## Mus musculus Cactin (Splicing factor Cactin)

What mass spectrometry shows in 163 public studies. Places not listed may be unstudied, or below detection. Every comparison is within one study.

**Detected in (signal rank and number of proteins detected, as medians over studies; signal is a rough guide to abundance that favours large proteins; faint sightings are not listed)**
  spinal cord macrophages | rank 1600 of 8400 (1 study)
  B cells | rank 2000 of 6000 (3 studies, 1900 to 2900)
  γδT17 cells | rank 2000 of 6100 (1 study)
  lung adenocarcinoma cells | rank 1900 of 5500 (1 study)
  T cells | rank 2100 of 6100 (3 studies, 880 to 3900)
  Th17 cells | rank 2100 of 6000 (1 study)
  colon epithelium (Mus musculus with Citrobacter rodentium) | rank 2200 of 6300 (1 study)
  E0771 cells | rank 2300 of 6000 (1 study)
  ML-1 cells | rank 2600 of 7000 (1 study)
  bone marrow-derived macrophages | rank 2600 of 7000 (2 studies, 2500 to 2700)
  activated CD4+ T cells | rank 2200 of 4600 (2 studies, 2000 to 2400)
  leukemia stem cells | rank 2600 of 6100 (2 studies, 500 to 4600)
  colon epithelial cells | rank 2800 of 7300 (2 studies, 2300 to 3300)
  lymph node T cells | rank 2800 of 7000 (1 study)
  primary myoblasts | rank 2400 of 5000 (2 studies, 2300 to 2500)
  CD8+ T cells | rank 2800 of 6700 (11 studies, middle half 2500 to 3900)
  naive CD8+ T cells | rank 2200 of 4300 (1 study)
  CLU177 cells | rank 2200 of 4100 (1 study)
  osteoclasts | rank 2100 of 3500 (1 study)
  induced regulatory T cells | rank 2100 of 3800 (1 study)
  spleen B cells | rank 2800 of 5900 (2 studies, 2500 to 3000)
  naive CD4+ T cells | rank 2400 of 4200 (2 studies, 2000 to 2700)
  pancreatic cancer cells | rank 3100 of 7100 (1 study)
  CGR8 cells | rank 2800 of 6000 (1 study)
  embryonic fibroblasts | rank 3100 of 6900 (9 studies, middle half 2700 to 3600)
  activated splenocytes | rank 2700 of 5000 (1 study)
  C2C12 cells | rank 3300 of 7200 (1 study)
  Pfa1 cells | rank 2500 of 4100 (1 study)
  spinal cord stem cell cultures | rank 2700 of 4900 (1 study)
  MIN6 cells | rank 3600 of 8300 (1 study)
  embryonic stem cells | rank 3100 of 6400 (11 studies, middle half 2600 to 3400)
  bone marrow neutrophils | rank 2600 of 4200 (1 study)
  microglia | rank 3300 of 7000 (5 studies, 290 to 5800)
  retina | rank 3400 of 7300 (3 studies, 2700 to 5000)
  activated B cells | rank 3500 of 7800 (2 studies, 3200 to 3900)
  spermatocytes | rank 3400 of 7000 (1 study)
  cytotoxic T cells | rank 3400 of 6700 (4 studies, 3100 to 3800)
  MutuDC cells | rank 3300 of 6400 (1 study)
  CD4+ T cells | rank 3500 of 7100 (6 studies, 2100 to 4600)
  RAW264.7 cells | rank 2800 of 4500 (2 studies, 1400 to 4300)
  natural killer cells | rank 2900 of 4600 (1 study)
  LM3 cells | rank 3300 of 5800 (1 study)
  B16-F10 cells | rank 3700 of 7400 (1 study)
  mIMCD-3 cells | rank 3100 of 5100 (2 studies, 2500 to 3700)
  muscle stem cells | rank 3600 of 6900 (1 study)
  spermatogonia | rank 3700 of 7300 (1 study)
  Th2 cells | rank 3700 of 7200 (2 studies, 3200 to 4100)
  liver | rank 3600 of 6500 (5 studies, 3200 to 5300)
  BV-2 cells | rank 3700 of 7100 (2 studies, 2000 to 5400)
  immortalized bone marrow-derived macrophages | rank 3300 of 5700 (2 studies, 2600 to 4000)
  fibroblasts | rank 3600 of 6400 (2 studies, 3100 to 4000)
  embryo head | rank 3900 of 7400 (1 study)
  hematopoietic progenitor cells | rank 3700 of 6600 (1 study)
  blood progenitor cells | rank 4300 of 8300 (1 study)
  anterior presomitic mesoderm | rank 4100 of 7500 (1 study)
  thymus | rank 4200 of 7900 (2 studies, 3800 to 4600)
  Neuro-2a cells | rank 4100 of 7200 (2 studies, 3600 to 4500)
  Hoxb8 progenitor cells | rank 3300 of 4800 (1 study)
  spleen | rank 4400 of 8100 (7 studies, 1900 to 5200)
  liver sinusoidal endothelial cells | rank 4000 of 6500 (1 study)
  BMA3.1A7 cells | rank 3700 of 5500 (1 study)
  skin fibroblasts | rank 3700 of 5400 (1 study)
  kidney | rank 4200 of 6800 (3 studies, 2800 to 5700)
  J774A.1 cells | rank 3900 of 5900 (1 study)
  hepatocytes | rank 4500 of 7700 (2 studies, 3600 to 5300)
  posterior presomitic mesoderm | rank 4400 of 7400 (1 study)
  IMG microglial cells | rank 4600 of 8100 (1 study)
  somites | rank 4400 of 7500 (1 study)
  pluripotent stem cells | rank 4300 of 7000 (1 study)
  glomerulus | rank 4400 of 7400 (2 studies, 3600 to 5300)
  NIH-3T3 cells | rank 4300 of 6800 (2 studies, 4000 to 4600)
  NSC-34 cells | rank 4200 of 6300 (1 study)
  bone marrow inflammatory monocytes | rank 4300 of 6700 (1 study)
  brain endothelial cells | rank 4600 of 7200 (1 study)
  MH22a cells | rank 4300 of 6300 (1 study)
  round spermatids | rank 4600 of 7000 (1 study)
  hepatoma cells | rank 5100 of 8600 (1 study)
  astrocytes | rank 4500 of 6800 (2 studies, 4000 to 5100)
  kidney glomerulus | rank 5200 of 8800 (1 study)
  cortical neurons | rank 5300 of 8600 (1 study)
  forebrain | rank 5000 of 7600 (1 study)
  brain | rank 6100 of 11000 (1 study)
  glomeruli | rank 6000 of 9700 (1 study)
  testis | rank 5900 of 8900 (2 studies, 5000 to 6800)
  pancreatic islets | rank 5800 of 8500 (2 studies, 5700 to 5900)
  lung | rank 6300 of 9100 (3 studies, 3500 to 6800)

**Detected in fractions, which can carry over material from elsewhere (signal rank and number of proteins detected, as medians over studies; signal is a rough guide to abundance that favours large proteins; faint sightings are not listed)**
  iKras PDAC cells, RNA-bound proteins (OOPS interface) | rank 570 of 2200 (1 study)
  embryonic stem cells, chromatin | rank 810 of 4200 (3 studies, 740 to 840)
  liver, pericentric heterochromatin | rank 590 of 2100 (1 study)
  pluripotent stem cells, chromatin | rank 1300 of 5600 (1 study)
  embryonic stem cells, nucleus | rank 1600 of 6700 (1 study)
  C2C12 cells, nucleus | rank 1600 of 5800 (1 study)

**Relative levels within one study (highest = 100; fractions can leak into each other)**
  fractions of neural stem cells: nucleus 100, whole 36, cytosol 33

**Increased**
  primary hepatocytes isolated from liver of adult male C57BL/6NTac mice and 2D-cultured vs liver of adult male C57BL/6NTac mice | 24 h 2D culture of primary hepatocytes vs whole liver | quantified only in Cultured 24 h (n=8)

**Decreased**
  B cells purified from lymph nodes of adult C57BL/6 mice | anti-CD40 (40 h) vs naive | 2-fold (n=3)
  B cells purified from lymph nodes of adult C57BL/6 mice | anti-IgM (40 h) vs naive | 1.9-fold (n=3)
  B cells purified from lymph nodes of adult C57BL/6 mice | anti-IgM + anti-CD40 (40 h) vs naive | 1.8-fold (n=3)
  brain of C57BL/6J mice | 4 weeks vs 1 week of age | 1.5-fold (n=9)
  immortalized mouse embryonic fibroblasts | Clpp knockout vs control, both with non-targeting siRNA | quantified only in control (n=3)
  whole lung of C57BL/6 mice | old (24 months) vs young (3 months) | quantified only in young (n=4)
  cultured primary mouse mast cells | IgE, IL-4 and IL-33 vs untreated | 1.6-fold (n=4)
  sorted male germ cells from mouse testis | zygotene vs leptotene spermatocytes | 1.8-fold (n=3)

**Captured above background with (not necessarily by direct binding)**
  anti-HA pull-downs from mouse B3 pre-B cells | HA-IKZF1 wild-type pull-down vs control cells pull-down | quantified only in IKZF1 wild type (n=3)
  brain tissue of wild-type and R6/2 Huntington's disease model mice, co-immunoprecipitation | anti-RBM5 rabbit antibody pull-down vs no-antibody control, wild type | quantified only in WT RBM5 rabbit Ab (n=4)
  TurboGFP-Trap pull-downs from mouse IBA brown pre-adipocyte cells with doxycycline-inducible tGFP constructs | TRIB3-tGFP pull-down vs tGFP alone | 2.1-fold (n=3)

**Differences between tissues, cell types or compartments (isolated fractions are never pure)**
  Mus musculus | liver vs brain | 1.7-fold higher (n=2)
  Mus musculus nuclear extract | lung vs liver, ZT7 | 2.4-fold lower (n=3)
  mouse neural stem cells | nucleus vs whole cell input | 2.7-fold higher (n=4)
  mouse neural stem cells | nucleus vs cytosol | 2.7-fold higher (n=4)
  Mus musculus T-cell blasts | exosomes vs parental cell lysate | 2.8-fold higher (n=3)
  Mus musculus T-cell blasts | TIS vs parental cell lysate | 4.1-fold higher (n=3)

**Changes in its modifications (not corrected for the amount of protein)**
  S142 phosphorylation (Q9CS00): mouse 3T3-L1 adipocytes differentiated in culture | insulin (100 nM, 10 min) vs no insulin, in dexamethasone-treated cells | 3-fold higher (n=4)
  S142 phosphorylation (Q9CS00): mouse 3T3-L1 adipocytes differentiated in culture | insulin (100 nM, 10 min) vs no insulin, in MPQ-treated cells | 2.9-fold higher (n=4)
  S80 and/or S82 phosphorylation (Q9CS00): Erk1-knockout, Erk2-null mouse embryonic stem cells expressing analogue-sensitive Erk2 Q103A and inducible cRAF-ErT2 | 4OHT induction of cRAF-ErT2 (2 h) vs non-induced, both with DMSO | 1.7-fold lower (n=3)
  S94 phosphorylation (Q9CS00): mouse Ba/F3 pro-B cells expressing JAK2 | ruxolitinib and EPO vs EPO alone, wild-type JAK2 | 2.1-fold lower (n=4)
  S94 phosphorylation (Q9CS00): quiescent primary lung fibroblasts from mice, grown to confluence in culture | 32 °C vs 37 °C, both in 350 mOsm/l medium | 1.5-fold lower (n=2)
  S96 phosphorylation (Q9CS00): mouse Ba/F3 pro-B cells expressing JAK2 | ruxolitinib and EPO vs EPO alone, wild-type JAK2 | 1.6-fold lower (n=4)